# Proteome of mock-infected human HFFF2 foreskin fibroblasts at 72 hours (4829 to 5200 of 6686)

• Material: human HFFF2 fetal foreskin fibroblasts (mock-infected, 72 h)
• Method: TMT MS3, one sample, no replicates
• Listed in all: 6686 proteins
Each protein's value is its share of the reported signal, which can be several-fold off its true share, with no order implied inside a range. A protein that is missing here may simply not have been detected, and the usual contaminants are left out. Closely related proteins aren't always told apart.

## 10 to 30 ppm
gene	protein
AATF	Protein AATF
ABHD6	Monoacylglycerol lipase ABHD6
ABRACL	Costars family protein ABRACL
ABT1	Activator of basal transcription 1
AFF3	AF4/FMR2 family member 3
AGPAT4	1-acyl-sn-glycerol-3-phosphate acyltransferase delta
AKAP1	A-kinase anchor protein 1, mitochondrial
ANKIB1	Ankyrin repeat and IBR domain-containing protein 1
ANKRD52	Serine/threonine-protein phosphatase 6 regulatory ankyrin repeat subunit C
AP1S1	AP-1 complex subunit sigma-1A
AP4B1	AP-4 complex subunit beta-1
AP4M1	AP-4 complex subunit mu-1
ARB2A	Cotranscriptional regulator ARB2A
ARL14EP	ARL14 effector protein
ARPP19	cAMP-regulated phosphoprotein 19
ATP5F1D	ATP synthase F(1) complex subunit delta, mitochondrial
ATP5MJ	ATP synthase F(0) complex subunit j, mitochondrial
ATP6V1G1	V-type proton ATPase subunit G 1
ATP8B1	Phospholipid-transporting ATPase IC
AVL9	Late secretory pathway protein AVL9 homolog
AXL	Tyrosine-protein kinase receptor UFO
AZI2	5-azacytidine-induced protein 2
B3GAT3	Galactosylgalactosylxylosylprotein 3-beta-glucuronosyltransferase 3
B4GALT4	Beta-1,4-galactosyltransferase 4
BCKDHB	2-oxoisovalerate dehydrogenase subunit beta, mitochondrial
BCL7C	B-cell CLL/lymphoma 7 protein family member C
BID	BH3-interacting domain death agonist
BLOC1S2	Biogenesis of lysosome-related organelles complex 1 subunit 2
BPGM	Bisphosphoglycerate mutase
BRD8	Bromodomain-containing protein 8
BRD9	Bromodomain-containing protein 9
BSDC1	BSD domain-containing protein 1
BUD23	18S rRNA (guanine-N(7))-methyltransferase
C3	Complement C3
C8orf82	UPF0598 protein C8orf82
C9orf78	Splicing factor C9orf78
CAPS	Calcyphosin
CARD19	Caspase recruitment domain-containing protein 19
CASP8	Caspase-8
CBLL1	E3 ubiquitin-protein ligase Hakai
CCDC168	Leucine-rich repeat transmembrane protein CCDC168
CD2BP2	CD2 antigen cytoplasmic tail-binding protein 2
CDC26	Anaphase-promoting complex subunit CDC26
CDK16	Cyclin-dependent kinase 16
CDK4	Cyclin-dependent kinase 4
CDKAL1	Threonylcarbamoyladenosine tRNA methylthiotransferase
CENPE	Centromere-associated protein E
CEP128	Centrosomal protein of 128 kDa
CEP41	Centrosomal protein of 41 kDa
CHCHD1	Small ribosomal subunit protein mS37
CHCHD2	Coiled-coil-helix-coiled-coil-helix domain-containing protein 2
CHD9	Chromodomain-helicase-DNA-binding protein 9
CHMP6	Charged multivesicular body protein 6
CHPF	Chondroitin sulfate synthase 2
CIAO2B	Cytosolic iron-sulfur assembly component 2B
CLN5	Bis(monoacylglycero)phosphate synthase CLN5
CMC4	Cx9C motif-containing protein 4
CNNM4	Metal transporter CNNM4
CNOT4	CCR4-NOT transcription complex subunit 4
COIL	Coilin
COMMD10	COMM domain-containing protein 10
COX6A1	Cytochrome c oxidase subunit 6A1, mitochondrial
COX7A2L	Cytochrome c oxidase subunit 7A2-like, mitochondrial
CPSF4	Cleavage and polyadenylation specificity factor subunit 4
CYB5R4	Cytochrome b5 reductase 4
CYBC1	Cytochrome b-245 chaperone 1
CYGB	Cytoglobin
CYP2S1	Cytochrome P450 2S1
CYP2U1	Cytochrome P450 2U1
DAD1	Dolichyl-diphosphooligosaccharide--protein glycosyltransferase subunit DAD1
DAGLB	Diacylglycerol lipase-beta
DBR1	Lariat debranching enzyme
DCAF6	DDB1- and CUL4-associated factor 6
DDA1	DET1- and DDB1-associated protein 1
DDX55	ATP-dependent RNA helicase DDX55
DHX40	Probable ATP-dependent RNA helicase DHX40
DIAPH3	Protein diaphanous homolog 3
DKK3	Dickkopf-related protein 3
DMXL2	DmX-like protein 2
DNAJC15	DnaJ homolog subfamily C member 15
DNAJC17	DnaJ homolog subfamily C member 17
DNAJC25	DnaJ homolog subfamily C member 25
DPH2	2-(3-amino-3-carboxypropyl)histidine synthase subunit 2
DTNB	Dystrobrevin beta
DYRK1A	Dual specificity tyrosine-phosphorylation-regulated kinase 1A
ECD	Protein ecdysoneless homolog
ECT2	Protein ECT2
ELOVL5	Very long chain fatty acid elongase 5
ELP4	Elongator complex protein 4
ENPP2	Autotaxin
ENTPD5	Nucleoside diphosphate phosphatase ENTPD5
EPHA4	Ephrin type-A receptor 4
EPHB3	Ephrin type-B receptor 3
ERICH1	Glutamate-rich protein 1
EXD2	Exonuclease 3'-5' domain-containing protein 2
EXOSC4	Exosome complex component RRP41
EXOSC5	Exosome complex component RRP46
F8A1	40-kDa huntingtin-associated protein
FABP4	Fatty acid-binding protein, adipocyte
FAM118B	Protein FAM118B
FAM234A	Protein FAM234A
FAM83G	Protein FAM83G
FAM83H	Protein FAM83H
FBH1	F-box DNA helicase 1
FBLN5	Fibulin-5
FBXW11	F-box/WD repeat-containing protein 11
FCF1	rRNA-processing protein FCF1 homolog
FDX2	Ferredoxin-2, mitochondrial
FRMD8	FERM domain-containing protein 8
FUNDC2	FUN14 domain-containing protein 2
GADD45GIP1	Large ribosomal subunit protein mL64
GAN	Gigaxonin
GGA1	ADP-ribosylation factor-binding protein GGA1
GLE1	mRNA export factor GLE1
GLI2	Zinc finger protein GLI2
GMFG	Glia maturation factor gamma
GMPR	GMP reductase 1
GNPTG	N-acetylglucosamine-1-phosphotransferase subunit gamma
GOLT1B	Vesicle transport protein GOT1B
GSE1	Genetic suppressor element 1
GTF3C4	General transcription factor 3C polypeptide 4
HABP4	Intracellular hyaluronan-binding protein 4
HAUS5	HAUS augmin-like complex subunit 5
HCFC2	Host cell factor 2
HCLS1	Hematopoietic lineage cell-specific protein
HEATR6	HEAT repeat-containing protein 6
HELLS	Lymphoid-specific helicase
HGH1	Protein HGH1 homolog
HLCS	Biotin--protein ligase
HMCES	Abasic site processing protein HMCES
HPS5	BLOC-2 complex member HPS5
HSPA1L	Heat shock 70 kDa protein 1-like
HTRA2	Serine protease HTRA2, mitochondrial
HYPK	Huntingtin-interacting protein K
IFI27L2	Interferon alpha-inducible protein 27-like protein 2
INCENP	Inner centromere protein
INIP	SOSS complex subunit C
INO80	Chromatin-remodeling ATPase INO80
INPP1	Inositol polyphosphate 1-phosphatase
INPP5K	Inositol polyphosphate 5-phosphatase K
INTS6	Integrator complex subunit 6
INTS8	Integrator complex subunit 8
IP6K1	Inositol hexakisphosphate kinase 1
IQSEC2	IQ motif and SEC7 domain-containing protein 2
IRS2	Insulin receptor substrate 2
ISCA2	Iron-sulfur cluster assembly 2 homolog, mitochondrial
ISG20L2	Interferon-stimulated 20 kDa exonuclease-like 2
JMJD6	Bifunctional arginine demethylase and lysyl-hydroxylase JMJD6
KAT7	Histone acetyltransferase KAT7
KAT8	Histone acetyltransferase KAT8
KBTBD6	Kelch repeat and BTB domain-containing protein 6
KCTD9	BTB/POZ domain-containing protein KCTD9
KDM3A	Lysine-specific demethylase 3A
KDM4B	Lysine-specific demethylase 4B
KHDC4	KH homology domain-containing protein 4
KIAA0930	Uncharacterized protein KIAA0930
KIF16B	Kinesin-like protein KIF16B
KLHL11	Kelch-like protein 11
KLHL9	Kelch-like protein 9
KSR1	Kinase suppressor of Ras 1
KYAT1	Kynurenine--oxoglutarate transaminase 1
LAMA1	Laminin subunit alpha-1
LAMA3	Laminin subunit alpha-3
LARP1B	La-related protein 1B
LARP4	La-related protein 4
LGALS3BP	Galectin-3-binding protein
LLPH	Protein LLP homolog
LPCAT3	Lysophospholipid acyltransferase 5
LPXN	Leupaxin
LRP10	Low-density lipoprotein receptor-related protein 10
LRRC42	Leucine-rich repeat-containing protein 42
LSM1	U6 snRNA-associated Sm-like protein LSm1
LSM14B	Protein LSM14 homolog B
LYRM4	LYR motif-containing protein 4
LZTS1	Leucine zipper putative tumor suppressor 1
LZTS2	Leucine zipper putative tumor suppressor 2
MAGED4	Melanoma-associated antigen D4
MAP1LC3A	Microtubule-associated protein 1 light chain 3 alpha
MAP3K3	Mitogen-activated protein kinase kinase kinase 3
MARCHF5	E3 ubiquitin-protein ligase MARCHF5
MAST2	Microtubule-associated serine/threonine-protein kinase 2
MAST4	Microtubule-associated serine/threonine-protein kinase 4
ME3	NADP-dependent malic enzyme, mitochondrial
MED8	Mediator of RNA polymerase II transcription subunit 8
MEN1	Menin
METTL16	RNA N(6)-adenosine-methyltransferase METTL16
METTL9	Protein-L-histidine N-pros-methyltransferase
MIA2	Melanoma inhibitory activity protein 2
MIDEAS	Mitotic deacetylase-associated SANT domain protein
MINDY3	Ubiquitin carboxyl-terminal hydrolase MINDY-3
MLLT1	Protein ENL
MOB2	MOB kinase activator 2
MORF4L2	Mortality factor 4-like protein 2
MPP2	MAGUK p55 subfamily member 2
MRPL35	Large ribosomal subunit protein bL35m
MRPL42	Large ribosomal subunit protein mL42
MRPL51	Large ribosomal subunit protein mL51
MRPS18B	Small ribosomal subunit protein mS40
MT-ATP6	ATP synthase F(0) complex subunit a
MTARC2	Mitochondrial amidoxime reducing component 2
MTHFR	Methylenetetrahydrofolate reductase (NADPH)
NAB1	NGFI-A-binding protein 1
NACAD	NAC-alpha domain-containing protein 1
NCAPD3	Condensin-2 complex subunit D3
NCKIPSD	NCK-interacting protein with SH3 domain
NDUFC2	NADH dehydrogenase [ubiquinone] 1 subunit C2
NFRKB	Nuclear factor related to kappa-B-binding protein
NKTR	NK-tumor recognition protein
NOC4L	Nucleolar complex protein 4 homolog
NR2F1	COUP transcription factor 1
NRBP2	Nuclear receptor-binding protein 2
NTMT1	N-terminal Xaa-Pro-Lys N-methyltransferase 1
NUDT16L1	Tudor-interacting repair regulator protein
OPHN1	Oligophrenin-1
ORC2	Origin recognition complex subunit 2
OVCA2	Esterase OVCA2
PBK	Lymphokine-activated killer T-cell-originated protein kinase
PEX3	Peroxisomal biogenesis factor 3
PHAF1	Phagosome assembly factor 1
PHF21A	PHD finger protein 21A
PHF23	PHD finger protein 23
PHYH	Phytanoyl-CoA dioxygenase, peroxisomal
PI4K2B	Phosphatidylinositol 4-kinase type 2-beta
PIGO	GPI ethanolamine phosphate transferase 3, catalytic subunit
PISD	Phosphatidylserine decarboxylase proenzyme, mitochondrial
PLCH1	1-phosphatidylinositol 4,5-bisphosphate phosphodiesterase eta-1
PLSCR3	Phospholipid scramblase 3
PMVK	Phosphomevalonate kinase
PNPLA8	Calcium-independent phospholipase A2-gamma
POMGNT1	Protein O-linked-mannose beta-1,2-N-acetylglucosaminyltransferase 1
PPFIA3	Liprin-alpha-3
PPP1R11	E3 ubiquitin-protein ligase PPP1R11
PPP2R1B	Serine/threonine-protein phosphatase 2A 65 kDa regulatory subunit A beta isoform
PRAF2	PRA1 family protein 2
PRC1	Protein regulator of cytokinesis 1
PRIM1	DNA primase small subunit
PRMT9	Protein arginine N-methyltransferase 9
PRPF38A	Pre-mRNA-splicing factor 38A
PRR12	Proline-rich protein 12
PRXL2A	Peroxiredoxin-like 2A
PSMG2	Proteasome assembly chaperone 2
PTPRA	Receptor-type tyrosine-protein phosphatase alpha
PTPRS	Receptor-type tyrosine-protein phosphatase S
PTRH1	Peptidyl-tRNA hydrolase
PUDP	Pseudouridine-5'-phosphatase
PUM2	Pumilio homolog 2
QRSL1	Glutamyl-tRNA(Gln) amidotransferase subunit A, mitochondrial
R3HCC1L	Coiled-coil domain-containing protein R3HCC1L
RAB3IL1	Guanine nucleotide exchange factor for Rab-3A
RAI1	Retinoic acid-induced protein 1
RAPGEF1	Rap guanine nucleotide exchange factor 1
RAPGEF6	Rap guanine nucleotide exchange factor 6
RDH10	Retinol dehydrogenase 10
RETREG2	Reticulophagy regulator 2
RETREG3	Reticulophagy regulator 3
RFX1	MHC class II regulatory factor RFX1
RGP1	RAB6A-GEF complex partner protein 2
RIOX1	Ribosomal oxygenase 1
RIT1	GTP-binding protein Rit1
RNASEH1	Ribonuclease H1
RNF113A	E3 ubiquitin-protein ligase RNF113A
RNF181	E3 ubiquitin-protein ligase RNF181
RNF185	E3 ubiquitin-protein ligase RNF185
RNF34	E3 ubiquitin-protein ligase RNF34
RP9	Retinitis pigmentosa 9 protein
RPAP1	RNA polymerase II-associated protein 1
RPL7L1	Ribosomal protein uL30-like
RPP40	Ribonuclease P protein subunit p40
RPRD1B	Regulation of nuclear pre-mRNA domain-containing protein 1B
RPS6KC1	Ribosomal protein S6 kinase delta-1
RPUSD3	Mitochondrial mRNA pseudouridine synthase RPUSD3
RRAD	GTP-binding protein RAD
RSBN1L	Lysine-specific demethylase RSBN1L
RTKN	Rhotekin
RWDD3	RWD domain-containing protein 3
S100A2	Protein S100-A2
S100A3	Protein S100-A3
SAT2	Thialysine N-epsilon-acetyltransferase
SCAMP1	Secretory carrier-associated membrane protein 1
SCRN3	Secernin-3
SDC4	Syndecan-4
SDE2	Splicing regulator SDE2
SELENOH	Selenoprotein H
SEMA7A	Semaphorin-7A
SEPHS2	Selenide, water dikinase 2
SERINC3	Serine incorporator 3
SETD1A	Histone-lysine N-methyltransferase SETD1A
SHMT1	Serine hydroxymethyltransferase, cytosolic
SLC15A4	Solute carrier family 15 member 4
SLC26A2	Sulfate transporter
SLC35E1	Solute carrier family 35 member E1
SLC38A1	Sodium-coupled neutral amino acid symporter 1
SLC39A10	Zinc transporter ZIP10
SLC5A3	Sodium/myo-inositol cotransporter
SLX9	Ribosome biogenesis protein SLX9 homolog
SNRK	SNF-related serine/threonine-protein kinase
SPC25	Kinetochore protein Spc25
SQLE	Squalene monooxygenase
SRD5A3	Polyprenal reductase
SRP19	Signal recognition particle 19 kDa protein
SRPK1	SRSF protein kinase 1
STARD7	StAR-related lipid transfer protein 7, mitochondrial
STARD9	StAR-related lipid transfer protein 9
STRBP	Spermatid perinuclear RNA-binding protein
STX3	Syntaxin-3
STXBP4	Syntaxin-binding protein 4
SYDE1	Rho GTPase-activating protein SYDE1
TAF1	Transcription initiation factor TFIID subunit 1
TAF7	Transcription initiation factor TFIID subunit 7
TAMM41	Phosphatidate cytidylyltransferase, mitochondrial
TAOK2	Serine/threonine-protein kinase TAO2
TDG	G/T mismatch-specific thymine DNA glycosylase
TERF2	Telomeric repeat-binding factor 2
TFB2M	Dimethyladenosine transferase 2, mitochondrial
TFPI2	Tissue factor pathway inhibitor 2
THADA	tRNA (32-2'-O)-methyltransferase regulator THADA
TIMM13	Mitochondrial import inner membrane translocase subunit Tim13
TLK1	Serine/threonine-protein kinase tousled-like 1
TM9SF1	Transmembrane 9 superfamily member 1
TMED1	Transmembrane emp24 domain-containing protein 1
TMEM120A	Transmembrane protein 120A
TMEM126A	Transmembrane protein 126A
TMEM185B	Transmembrane protein 185B
TMLHE	Trimethyllysine dioxygenase, mitochondrial
TMX4	Thioredoxin-related transmembrane protein 4
TNFRSF10C	Tumor necrosis factor receptor superfamily member 10C
TNRC6A	Trinucleotide repeat-containing gene 6A protein
TOM1	Target of Myb1 membrane trafficking protein
TOR1A	Torsin-1A
TPCN1	Two pore channel protein 1
TRAF3IP1	TRAF3-interacting protein 1
TRAF5	TNF receptor-associated factor 5
TRAPPC1	Trafficking protein particle complex subunit 1
TRAPPC3	Trafficking protein particle complex subunit 3
TRIM24	Transcription intermediary factor 1-alpha
TRIM59	Tripartite motif-containing protein 59
TRPT1	tRNA 2'-phosphotransferase 1
TSC22D1	TSC22 domain family protein 1
TSC22D4	TSC22 domain family protein 4
TSEN34	tRNA-splicing endonuclease subunit Sen34
TTC21B	Tetratricopeptide repeat protein 21B
TTC4	Tetratricopeptide repeat protein 4
TTC7B	Tetratricopeptide repeat protein 7B
TUSC3	Dolichyl-diphosphooligosaccharide--protein glycosyltransferase subunit TUSC3
TYK2	Non-receptor tyrosine-protein kinase TYK2
UBAC2	Ubiquitin-associated domain-containing protein 2
UBE2R2	Ubiquitin-conjugating enzyme E2 R2
UBTD2	Ubiquitin domain-containing protein 2
USP28	Ubiquitin carboxyl-terminal hydrolase 28
VAMP2	Vesicle-associated membrane protein 2
VPS13D	Intermembrane lipid transfer protein VPS13D
VPS37B	Vacuolar protein sorting-associated protein 37B
WAC	WW domain-containing adapter protein with coiled-coil
WDR24	GATOR2 complex protein WDR24
WDR35	WD repeat-containing protein 35
WDR4	tRNA (guanine-N(7)-)-methyltransferase non-catalytic subunit WDR4
WDR7	WD repeat-containing protein 7
WDR74	WD repeat-containing protein 74
XPR1	Solute carrier family 53 member 1
XXYLT1	Xyloside xylosyltransferase 1
XYLT1	Xylosyltransferase 1
YPEL5	Protein yippee-like 5
ZBTB10	Zinc finger and BTB domain-containing protein 10
ZBTB11	Zinc finger and BTB domain-containing protein 11
ZEB1	Zinc finger E-box-binding homeobox 1
ZER1	Protein zer-1 homolog
ZFAND5	AN1-type zinc finger protein 5
ZNF277	Zinc finger protein 277
ZNF280D	Zinc finger protein 280D
ZNF320	Zinc finger protein 320
ZNF451	E3 SUMO-protein ligase ZNF451
ZNG1B	Zinc-regulated GTPase metalloprotein activator 1B